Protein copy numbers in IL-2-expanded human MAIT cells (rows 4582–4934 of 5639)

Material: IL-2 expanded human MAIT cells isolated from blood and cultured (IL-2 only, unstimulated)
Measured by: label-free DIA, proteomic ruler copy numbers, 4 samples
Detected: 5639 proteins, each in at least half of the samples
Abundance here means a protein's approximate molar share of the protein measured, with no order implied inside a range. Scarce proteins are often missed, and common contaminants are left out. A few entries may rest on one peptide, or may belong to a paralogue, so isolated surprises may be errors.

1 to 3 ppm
ABCD2 (ATP-binding cassette sub-family D member 2)
ACACA (Acetyl-CoA carboxylase 1)
ACP5 (Tartrate-resistant acid phosphatase type 5)
ACTR8 (Actin-related protein 8)
ADAP1 (Arf-GAP with dual PH domain-containing protein 1)
ADARB1 (Double-stranded RNA-specific editase 1)
ADGRG5 (Adhesion G-protein coupled receptor G5)
ADI1 (Acireductone dioxygenase)
AEBP2 (Zinc finger protein AEBP2)
AFTPH (Aftiphilin)
AIFM2 (Ferroptosis suppressor protein 1)
ALG10/ALG10B (Dol-P-Glc:Glc(2)Man(9)GlcNAc(2)-PP-Dol alpha-1,2-glucosyltransferase)
ALG3 (Dol-P-Man:Man(5)GlcNAc(2)-PP-Dol alpha-1,3-mannosyltransferase)
AMFR (E3 ubiquitin-protein ligase AMFR)
ANAPC5 (Anaphase-promoting complex subunit 5)
ANKRD10 (Ankyrin repeat domain-containing protein 10)
ANKRD17 (Ankyrin repeat domain-containing protein 17)
ANKRD28 (Serine/threonine-protein phosphatase 6 regulatory ankyrin repeat subunit A)
AP4B1 (AP-4 complex subunit beta-1)
APAF1 (Apoptotic protease-activating factor 1)
APBB1 (Amyloid beta precursor protein binding family B member 1)
ARFIP2 (Arfaptin-2)
ARHGAP26 (Rho GTPase-activating protein 26)
ARID4B (AT-rich interactive domain-containing protein 4B)
ARL15 (ADP-ribosylation factor-like protein 15)
ARMH3 (Armadillo-like helical domain-containing protein 3)
ASAP1 (Arf-GAP with SH3 domain, ANK repeat and PH domain-containing protein 1)
ATF2 (Cyclic AMP-dependent transcription factor ATF-2)
ATP1B1 (Sodium/potassium-transporting ATPase subunit beta-1)
ATRX (Transcriptional regulator ATRX)
ATXN3 (Ataxin-3)
AVEN (Cell death regulator Aven)
BECN1 (Beclin-1)
BIRC6 (Dual E2 ubiquitin-conjugating enzyme/E3 ubiquitin-protein ligase BIRC6)
BPTF (Nucleosome-remodeling factor subunit BPTF)
BRAP (BRCA1-associated protein)
BUD13 (BUD13 homolog)
C19orf47 (Uncharacterized protein C19orf47)
C1GALT1 (Glycoprotein-N-acetylgalactosamine 3-beta-galactosyltransferase 1)
C5orf24 (UPF0461 protein C5orf24)
CALHM2 (Calcium homeostasis modulator protein 2)
CARNMT1 (Carnosine N-methyltransferase)
CCDC59 (Thyroid transcription factor 1-associated protein 26)
CCL20 (C-C motif chemokine 20)
CCNA2 (Cyclin-A2)
CCNC (Cyclin-C)
CCNL2 (Cyclin-L2)
CD244 (Natural killer cell receptor 2B4)
CD40LG (CD40 ligand)
CDK12 (Cyclin-dependent kinase 12)
CEBPB (CCAAT/enhancer-binding protein beta)
CENPL (Centromere protein L)
CENPN (Centromere protein N)
CENPQ (Centromere protein Q)
CEP41 (Centrosomal protein of 41 kDa)
CERS5 (Ceramide synthase 5)
CHAF1A (Chromatin assembly factor 1 subunit A)
CHD2 (Chromodomain-helicase-DNA-binding protein 2)
CHD8 (Chromodomain-helicase-DNA-binding protein 8)
CHEK1 (Serine/threonine-protein kinase Chk1)
CHEK2 (Serine/threonine-protein kinase Chk2)
CHTF8 (Chromosome transmission fidelity protein 8 homolog)
CKAP2 (Cytoskeleton-associated protein 2)
CKAP2L (Cytoskeleton-associated protein 2-like)
CKS1B (Cyclin-dependent kinases regulatory subunit 1)
CNOT11 (CCR4-NOT transcription complex subunit 11)
COMMD5 (COMM domain-containing protein 5)
COQ8A (Atypical kinase COQ8A, mitochondrial)
CRADD (Death domain-containing protein CRADD)
CRELD1 (Protein disulfide isomerase CRELD1)
CROT (Peroxisomal carnitine O-octanoyltransferase)
CSGALNACT2 (Chondroitin sulfate N-acetylgalactosaminyltransferase 2)
CTU1 (Cytoplasmic tRNA 2-thiolation protein 1)
DCP2 (m7GpppN-mRNA hydrolase)
DDX3Y (ATP-dependent RNA helicase DDX3Y)
DENND2D (DENN domain-containing protein 2D)
DENND4C (DENN domain-containing protein 4C)
DESI1 (Desumoylating isopeptidase 1)
DFFB (DNA fragmentation factor subunit beta)
DGAT1 (Diacylglycerol O-acyltransferase 1)
DGCR8 (Microprocessor complex subunit DGCR8)
DHRS7B (Dehydrogenase/reductase SDR family member 7B)
DIABLO (Diablo IAP-binding mitochondrial protein)
DNLZ (DNL-type zinc finger protein)
DPF3 (Zinc finger protein DPF3)
DPH2 (2-(3-amino-3-carboxypropyl)histidine synthase subunit 2)
E2F4 (Transcription factor E2F4)
EMSY (BRCA2-interacting transcriptional repressor EMSY)
EP400 (E1A-binding protein p400)
ERAL1 (GTPase Era, mitochondrial)
ERBIN (Erbin)
ERCC4 (DNA repair endonuclease XPF)
ETV6 (Transcription factor ETV6)
FADS2 (Acyl-CoA 6-desaturase)
FBXL6 (F-box/LRR-repeat protein 6)
FBXO2 (F-box only protein 2)
FBXO3 (F-box only protein 3)
FBXO44 (F-box only protein 44)
FBXO45 (F-box/SPRY domain-containing protein 1)
FPGS (Folylpolyglutamate synthase, mitochondrial)
FURIN (Furin)
GDAP1 (Ganglioside-induced differentiation-associated protein 1)
GET1 (Guided entry of tail-anchored proteins factor 1)
GGA2 (ADP-ribosylation factor-binding protein GGA2)
GHDC (GH3 domain-containing protein)
GIMAP2 (GTPase IMAP family member 2)
GINS4 (DNA replication complex GINS protein SLD5)
GLA (Alpha-galactosidase A)
GNAQ (Guanine nucleotide-binding protein G(q) subunit alpha)
GPHN (Gephyrin)
GPR108 (Protein GPR108)
GRAMD1A (Protein Aster-A)
GTPBP6 (Putative GTP-binding protein 6)
GTSE1 (G2 and S phase-expressed protein 1)
HAX1 (HCLS1-associated protein X-1)
HDAC6 (Protein deacetylase HDAC6)
HEATR5B (HEAT repeat-containing protein 5B)
HECTD1 (E3 ubiquitin-protein ligase HECTD1)
IDNK (Probable gluconokinase)
IKZF4 (Zinc finger protein Eos)
INPPL1 (Phosphatidylinositol 3,4,5-trisphosphate 5-phosphatase 2)
ITGA1 (Integrin alpha-1)
JAKMIP1 (Janus kinase and microtubule-interacting protein 1)
KANSL3 (KAT8 regulatory NSL complex subunit 3)
KDM3A (Lysine-specific demethylase 3A)
KDM5C (Lysine-specific demethylase 5C)
KIF15 (Kinesin-like protein KIF15)
KIF3A (Kinesin-like protein KIF3A)
KIFAP3 (Kinesin-associated protein 3)
KIFBP (KIF-binding protein)
KNTC1 (Kinetochore-associated protein 1)
LAT2 (Linker for activation of T-cells family member 2)
LAX1 (Lymphocyte transmembrane adapter 1)
LETMD1 (LETM1 domain-containing protein 1)
LIN9 (Protein lin-9 homolog)
LRRC8A (Volume-regulated anion channel subunit LRRC8A)
MAD2L1BP (MAD2L1-binding protein)
MADD (MAP kinase-activating death domain protein)
MALT1 (Mucosa-associated lymphoid tissue lymphoma translocation protein 1)
MAN1B1 (Endoplasmic reticulum mannosyl-oligosaccharide 1,2-alpha-mannosidase)
MAN2A2 (Alpha-mannosidase 2x)
MANBA (Beta-mannosidase)
MAPKAP1 (Target of rapamycin complex 2 subunit MAPKAP1)
MARS2 (Methionine--tRNA ligase, mitochondrial)
MBP (Myelin basic protein)
MDN1 (Midasin)
MED12 (Mediator of RNA polymerase II transcription subunit 12)
MED16 (Mediator of RNA polymerase II transcription subunit 16)
MED6 (Mediator of RNA polymerase II transcription subunit 6)
MEF2D (Myocyte-specific enhancer factor 2D)
METTL2B (tRNA N(3)-cytidine methyltransferase METTL2B)
MICU1 (Calcium uptake protein 1, mitochondrial)
MICU2 (Calcium uptake protein 2, mitochondrial)
MIPEP (Mitochondrial intermediate peptidase)
MLH1 (DNA mismatch repair protein Mlh1)
MLST8 (Target of rapamycin complex subunit LST8)
MON2 (Protein MON2 homolog)
MOV10 (Helicase MOV-10)
MPHOSPH6 (M-phase phosphoprotein 6)
MSRA (Mitochondrial peptide methionine sulfoxide reductase)
MSTO1 (Protein misato homolog 1)
MTG1 (Mitochondrial ribosome-associated GTPase 1)
MTM1 (Myotubularin)
MTMR9 (Myotubularin-related protein 9)
MTRR (Methionine synthase reductase)
MYCBP2 (E3 ubiquitin-protein ligase MYCBP2)
MYH10 (Myosin-10)
MYL6B (Myosin light chain 6B)
NAA35 (N-alpha-acetyltransferase 35, NatC auxiliary subunit)
NBAS (NBAS subunit of NRZ tethering complex)
NCAM1 (Neural cell adhesion molecule 1)
NDOR1 (NADPH-dependent diflavin oxidoreductase 1)
NEPRO (Nucleolus and neural progenitor protein)
NEU1 (Sialidase-1)
NHLRC3 (NHL repeat-containing protein 3)
NKAP (NF-kappa-B-activating protein)
NLRP2 (NACHT, LRR and PYD domains-containing protein 2)
NOM1 (Nucleolar MIF4G domain-containing protein 1)
NSUN4 (5-cytosine rRNA methyltransferase NSUN4)
NTHL1 (Endonuclease III-like protein 1)
NUDT18 (8-oxo-dGDP phosphatase NUDT18)
NUF2 (Kinetochore protein Nuf2)
NUFIP2 (FMR1-interacting protein NUFIP2)
NUMB (Protein numb homolog)
NUP42 (Nucleoporin NUP42)
ODR4 (Protein odr-4 homolog)
OGFOD1 (Prolyl 3-hydroxylase OGFOD1)
OSBPL2 (Oxysterol-binding protein-related protein 2)
OTUB2 (Ubiquitin thioesterase OTUB2)
OXNAD1 (Oxidoreductase NAD-binding domain-containing protein 1)
P2RY8 (S-geranylgeranyl-glutathione receptor P2RY8)
PAFAH2 (Platelet-activating factor acetylhydrolase 2, cytoplasmic)
PALM2AKAP2 (PALM2-AKAP2 fusion protein)
PARL (Presenilin-associated rhomboid-like protein, mitochondrial)
PDCD2L (Programmed cell death protein 2-like)
PDE4DIP (Myomegalin)
PDPK1 (3-phosphoinositide-dependent protein kinase 1)
PFKM (ATP-dependent 6-phosphofructokinase, muscle type)
PGS1 (CDP-diacylglycerol--glycerol-3-phosphate 3-phosphatidyltransferase, mitochondrial)
PHF11 (PHD finger protein 11)
PHF2 (Lysine-specific demethylase PHF2)
PHF20L1 (PHD finger protein 20-like protein 1)
PITPNC1 (Cytoplasmic phosphatidylinositol transfer protein 1)
PLCB2 (1-phosphatidylinositol 4,5-bisphosphate phosphodiesterase beta-2)
PLCD1 (1-phosphatidylinositol 4,5-bisphosphate phosphodiesterase delta-1)
PLEKHO1 (Pleckstrin homology domain-containing family O member 1)
PLK1 (Serine/threonine-protein kinase PLK1)
POLA1 (DNA polymerase alpha catalytic subunit)
POLG2 (DNA polymerase subunit gamma-2)
POLR3E (DNA-directed RNA polymerase III subunit RPC5)
POLRMT (DNA-directed RNA polymerase, mitochondrial)
POM121C (Nuclear envelope pore membrane protein POM 121C)
POP4 (Ribonuclease P protein subunit p29)
PPP1R3D (Protein phosphatase 1 regulatory subunit 3D)
PPP4R3B (Serine/threonine-protein phosphatase 4 regulatory subunit 3B)
PRKCI (Protein kinase C iota type)
PRUNE1 (Exopolyphosphatase PRUNE1)
PTDSS2 (Phosphatidylserine synthase 2)
PTPN23 (Tyrosine-protein phosphatase non-receptor type 23)
PUM1 (Pumilio homolog 1)
PYROXD1 (Pyridine nucleotide-disulfide oxidoreductase domain-containing protein 1)
RAB12 (Ras-related protein Rab-12)
RAB30 (Ras-related protein Rab-30)
RABEP1 (Rab GTPase-binding effector protein 1)
RABGAP1 (Rab GTPase-activating protein 1)
RAD1 (Cell cycle checkpoint protein RAD1)
RAD17 (Cell cycle checkpoint protein RAD17)
RALGAPB (Ral GTPase-activating protein subunit beta)
RAPGEF6 (Rap guanine nucleotide exchange factor 6)
RASGRP2 (RAS guanyl-releasing protein 2)
RBL2 (Retinoblastoma-like protein 2)
RBM45 (RNA-binding protein 45)
RBM4B (RNA-binding protein 4B)
RCHY1 (RING finger and CHY zinc finger domain-containing protein 1)
RIOK1 (Serine/threonine-protein kinase RIO1)
RMND1 (Required for meiotic nuclear division protein 1 homolog)
RNF14 (E3 ubiquitin-protein ligase RNF14)
RPAIN (RPA-interacting protein)
RPAP1 (RNA polymerase II-associated protein 1)
RPUSD3 (Mitochondrial mRNA pseudouridine synthase RPUSD3)
RSRC2 (Arginine/serine-rich coiled-coil protein 2)
RTN4IP1 (NAD(P)H oxidoreductase RTN4IP1, mitochondrial)
SARM1 (NAD(+) hydrolase SARM1)
SCAF11 (Protein SCAF11)
SCAF8 (SR-related and CTD-associated factor 8)
SCD (Stearoyl-CoA desaturase)
SCD5 (Stearoyl-CoA desaturase 5)
SCN7A (Sodium channel protein type 7 subunit alpha)
SCO2 (Protein SCO2 homolog, mitochondrial)
SDC4 (Syndecan-4)
SDF4 (45 kDa calcium-binding protein)
SEC22A (Vesicle-trafficking protein SEC22a)
SENP1 (Sentrin-specific protease 1)
SERPINF1 (Pigment epithelium-derived factor)
SIRT3 (NAD-dependent protein deacetylase sirtuin-3, mitochondrial)
SLA (Src-like-adapter)
SLA2 (Src-like-adapter 2)
SLC12A6 (Solute carrier family 12 member 6)
SLC25A35 (Solute carrier family 25 member 35)
SLC25A51 (Mitochondrial nicotinamide adenine dinucleotide transporter SLC25A51)
SLC38A1 (Sodium-coupled neutral amino acid symporter 1)
SLC4A2 (Anion exchange protein 2)
SLC67A1 (Solute carrier family 67 member A1)
SLC7A6OS (Probable RNA polymerase II nuclear localization protein SLC7A6OS)
SMG5 (Nonsense-mediated mRNA decay factor SMG5)
SMG8 (Nonsense-mediated mRNA decay factor SMG8)
SNUPN (Snurportin-1)
SRD5A3 (Polyprenal reductase)
ST3GAL1 (CMP-N-acetylneuraminate-beta-galactosamide-alpha-2,3-sialyltransferase 1)
STAP1 (Signal-transducing adaptor protein 1)
STIM2 (Stromal interaction molecule 2)
STK17A (Serine/threonine-protein kinase 17A)
STX10 (Syntaxin-10)
STX12 (Syntaxin-12)
STX17 (Syntaxin-17)
STX18 (Syntaxin-18)
STX6 (Syntaxin-6)
STXBP5 (Syntaxin-binding protein 5)
SUN1 (SUN domain-containing protein 1)
SYNRG (Synergin gamma)
TAF4 (Transcription initiation factor TFIID subunit 4)
TAF5L (TAF5-like RNA polymerase II p300/CBP-associated factor-associated factor 65 kDa subunit 5L)
TAF6L (TAF6-like RNA polymerase II p300/CBP-associated factor-associated factor 65 kDa subunit 6L)
TAGAP (T-cell activation Rho GTPase-activating protein)
TANGO2 (Transport and Golgi organization protein 2 homolog)
TAPT1 (Transmembrane anterior posterior transformation protein 1 homolog)
TATDN1 (Deoxyribonuclease TATDN1)
TBC1D1 (TBC1 domain family member 1)
TBC1D13 (TBC1 domain family member 13)
TBC1D17 (TBC1 domain family member 17)
TDG (G/T mismatch-specific thymine DNA glycosylase)
TFAP4 (Transcription factor AP-4)
TFDP1 (Transcription factor Dp-1)
TGFBRAP1 (Transforming growth factor-beta receptor-associated protein 1)
TIFA (TRAF-interacting protein with FHA domain-containing protein A)
TLK1 (Serine/threonine-protein kinase tousled-like 1)
TM6SF1 (Transmembrane 6 superfamily member 1)
TM9SF1 (Transmembrane 9 superfamily member 1)
TMC6 (Transmembrane channel-like protein 6)
TMEM201 (Transmembrane protein 201)
TMEM208 (Transmembrane protein 208)
TMEM259 (Membralin)
TMEM87A (Transmembrane protein 87A)
TMF1 (TATA element modulatory factor)
TNFRSF1B (Tumor necrosis factor receptor superfamily member 1B)
TNIP2 (TNFAIP3-interacting protein 2)
TOMM40L (Mitochondrial import receptor subunit TOM40B)
TOP3A (DNA topoisomerase 3-alpha)
TOP3B (DNA topoisomerase 3-beta-1)
TRAF3 (TNF receptor-associated factor 3)
TRAF4 (TNF receptor-associated factor 4)
TRAF5 (TNF receptor-associated factor 5)
TRAFD1 (TRAF-type zinc finger domain-containing protein 1)
TRAPPC10 (Trafficking protein particle complex subunit 10)
TRIM14 (Tripartite motif-containing protein 14)
TRUB1 (Pseudouridylate synthase TRUB1)
TSEN34 (tRNA-splicing endonuclease subunit Sen34)
TSPYL1 (Testis-specific Y-encoded-like protein 1)
TTI1 (TELO2-interacting protein 1 homolog)
TTI2 (TELO2-interacting protein 2)
TTPAL (Alpha-tocopherol transfer protein-like)
TXK (Tyrosine-protein kinase TXK)
TXNDC15 (Thioredoxin domain-containing protein 15)
UAP1 (UDP-N-acetylhexosamine pyrophosphorylase)
UBAP2 (Ubiquitin-associated protein 2)
UBE2T (Ubiquitin-conjugating enzyme E2 T)
UBQLN4 (Ubiquilin-4)
UBR1 (E3 ubiquitin-protein ligase UBR1)
UBR2 (E3 ubiquitin-protein ligase UBR2)
UIMC1 (BRCA1-A complex subunit RAP80)
UNK (RING finger protein unkempt homolog)
UPF3B (Regulator of nonsense transcripts 3B)
USP16 (Ubiquitin carboxyl-terminal hydrolase 16)
USP19 (Ubiquitin carboxyl-terminal hydrolase 19)
USP8 (Ubiquitin carboxyl-terminal hydrolase 8)
UTP11 (Probable U3 small nucleolar RNA-associated protein 11)
UTRN (Utrophin)
VPS41 (Vacuolar protein sorting-associated protein 41 homolog)
VPS50 (Syndetin)
VPS52 (Vacuolar protein sorting-associated protein 52 homolog)
VRK2 (Serine/threonine-protein kinase VRK2)
WASHC2A (WASH complex subunit 2A)
WDR81 (WD repeat-containing protein 81)
XPNPEP3 (Xaa-Pro aminopeptidase 3)
XPO6 (Exportin-6)
XXYLT1 (Xyloside xylosyltransferase 1)
ZBTB2 (Zinc finger and BTB domain-containing protein 2)
ZC3H7A (Zinc finger CCCH domain-containing protein 7A)
ZMYND11 (Zinc finger MYND domain-containing protein 11)
ZNF281 (Zinc finger protein 281)
ZNF800 (Zinc finger protein 800)
ZNRD2 (Protein ZNRD2)
ZWILCH (Protein zwilch homolog)